== Gallus gallus UCH-L1 – Ubiquitin carboxyl-terminal hydrolase ==

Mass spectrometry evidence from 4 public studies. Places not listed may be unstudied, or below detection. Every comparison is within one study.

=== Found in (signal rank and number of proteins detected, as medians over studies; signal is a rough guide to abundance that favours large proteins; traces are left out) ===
skeletal muscle; rank 400 of 1000 (1 study)
breast muscle; rank 500 of 1300 (1 study)
chondrogenic micromass culture; rank 1400 of 5900 (1 study)

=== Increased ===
chondrogenic micromass cultures from chicken embryonic limb bud chondroprogenitor cells | day 6 vs day 1 of chondrogenic culture | 2.9× (n=3)

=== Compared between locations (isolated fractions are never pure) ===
Gallus gallus embryo cells | migrasomes (collagen) vs cell body | 3.4× lower (n=3)
Gallus gallus embryo cells | migrasomes (trypsin) vs cell body | 3× lower (n=2)